## Homo sapiens KPTN KICSTOR complex protein kaptin

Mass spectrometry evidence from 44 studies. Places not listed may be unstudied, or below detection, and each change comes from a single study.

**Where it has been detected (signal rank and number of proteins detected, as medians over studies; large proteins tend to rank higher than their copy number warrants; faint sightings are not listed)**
- iPSC-derived dopaminergic neurons; #570 of 8800 (1 study)
- HEK293 Flp-In cells; #2800 of 8400 (1 study)
- MV4-11 cells; #3100 of 7400 (1 study)
- SK-N-BE(2) cells; #3500 of 7600 (1 study)
- PANC-1 cells; #4000 of 8400 (1 study)
- Jurkat cells; #4000 of 7500 (3 studies, 3000 to 5200)
- mesangial cells; #4300 of 6800 (1 study)
- medulloblastoma; #4600 of 7700 (2 studies, 4300 to 5000)
- LPS141 cells; #4900 of 8200 (1 study)
- medulloblastoma tumor; #5000 of 8300 (1 study)
- DAOY cells; #4700 of 7000 (1 study)
- HEK293T cells; #5300 of 8500 (3 studies, 4400 to 7000)
- T-ALL cells; #5000 of 7500 (1 study)
- BLM cells; #5100 of 7700 (1 study)
- embryonic stem cells; #5000 of 7200 (1 study)
- induced neurons; #5400 of 8100 (2 studies, 4200 to 6500)
- HEK293 cells; #5800 of 9000 (3 studies, 5700 to 6100)
- SK-MEL-28 cells; #6500 of 11000 (1 study)
- HMC3 cells; #5700 of 8200 (1 study)
- SH-SY5Y cells; #5900 of 8900 (2 studies, 5600 to 6300)
- HT-1080 cells; #6000 of 8900 (1 study)
- lymphoma cell lines; #6300 of 9100 (1 study)
- MDA-MB-468 cells; #6900 of 11000 (1 study)
- D283 Med cells; #6600 of 9600 (1 study)
- Huh7 cells; #7000 of 11000 (1 study)
- 1321N1 cells; #7100 of 11000 (1 study)
- LS180 cells; #7300 of 11000 (1 study)
- HCT116 cells; #7400 of 11000 (1 study)

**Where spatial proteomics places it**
- cytosol, including cytoskeleton (UniProt gives lysosome and cell projection); HCC827 cells, NCI-H322 cells
- cytosol (UniProt gives lysosome and cell projection); NCI-H2009 cells
- lysosome; HEK293 cells

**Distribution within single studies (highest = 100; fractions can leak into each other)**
- ALL-PO cells 100, HPB-ALL cells 78, MOLT-4 cells 74, MOLT-3 cells 74, down to MHH-CALL-3 cells 27

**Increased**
- adipocytes differentiated in culture from stromal vascular fraction cells of human subcutaneous adipose tissue; rosiglitazone vs solvent control: 1.7-fold (n=7)
- human HCC827 lung adenocarcinoma cells; gefitinib-resistant HCC827/GR vs parental HCC827: 2-fold (n=3)
- H9 human embryonic stem cells differentiating into induced neurons by NGN2 induction; day 6 vs day 0 of neuronal differentiation: 1.4-fold (n=2)
- H9 human embryonic stem cells differentiating into induced neurons by NGN2 induction; day 8 vs day 0 of neuronal differentiation: 1.9-fold (n=2)
- H9 human embryonic stem cells differentiating into induced neurons by NGN2 induction; day 10 vs day 0 of neuronal differentiation: 1.8-fold (n=2)
- H9 human embryonic stem cells differentiating into induced neurons by NGN2 induction; day 12 vs day 0 of neuronal differentiation: 1.5-fold (n=2)
- in vitro differentiated human SGBS adipocytes; rosiglitazone vs DMSO (8 days): 1.5-fold (n=3)
- PMA-differentiated human THP-1 macrophages; MVA infection (12 h) vs mock-infected (12 h): 1.3-fold (n=2)
- PMA-differentiated human THP-1 macrophages; MVA infection with cytosine arabinoside (12 h) vs mock-infected (12 h): 1.4-fold (n=2)
- human U251 glioblastoma cells under continuous temozolomide treatment; temozolomide for 6 days vs untreated: 3.1-fold (n=5)

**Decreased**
- patient-derived GNS166 glioma stem cells cultured as adherent neural stem cell cultures; 5 µM FRB44 vs untreated: 2.4-fold (n=4)
- proliferative early-passage human IMR90 lung fibroblasts; DMAG-17 (3 days) vs untreated: 2.7-fold (n=3)
- human Ff-I01 iPSCs differentiated into hepatocyte-like cells in 2D culture; day 4 of differentiation vs day 0 iPSCs: 2.5-fold (n=2)
- human Ff-I01 iPSCs differentiated into hepatocyte-like cells in 2D culture; day 7 of differentiation vs day 0 iPSCs: 1.8-fold (n=3)
- human Ff-I01 iPSCs differentiated into hepatocyte-like cells in 2D culture; day 9 of differentiation vs day 0 iPSCs: 2.1-fold (n=3)
- human Ff-I01 iPSCs differentiated into hepatocyte-like cells in 2D culture; day 11 of differentiation vs day 0 iPSCs: 1.7-fold (n=3)
- human MCF7 breast cancer cells; long-term estrogen-deprived (LTED) cells in their own estrogen-free medium vs parental cells in normal medium: 1.5-fold (n=3)
- human SH-SY5Y neuroblastoma cells; retinoic acid in 10% FBS for 6 days vs undifferentiated: 1.9-fold (n=3)
- human SH-SY5Y neuroblastoma cells; retinoic acid then retinoic acid plus TPA in 10% FBS for 6 days vs undifferentiated: 11-fold (n=3)
- human SH-SY5Y neuroblastoma cells; retinoic acid in 3% FBS for 6 days vs undifferentiated: 2.5-fold (n=3)
- human SH-SY5Y neuroblastoma cells; retinoic acid then retinoic acid plus TPA in 3% FBS for 6 days vs undifferentiated: 1.6-fold (n=3)
- human SU-DHL-6 diffuse large B cell lymphoma cells; DOT1L inhibitor plus EZH2 inhibitor vs DMSO: 1.8-fold (n=4)
- human SW1222 colorectal cancer cells; acidic pH 6.4 vs pH 7.4, both in hypoxia: 1.5-fold (n=3)
- human naive pluripotent stem cells differentiated in 2D culture toward trophectoderm; 2% DMSO vs N2B27 medium without DMSO: 1.5-fold

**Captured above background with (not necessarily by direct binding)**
- anti-Strep pull-downs from human HEK293 Flp-In T-REx cells inducibly expressing SH-tagged bait; SH-SZT2 pull-down (starved) vs SH-GFP pull-down: 13-fold (n=6)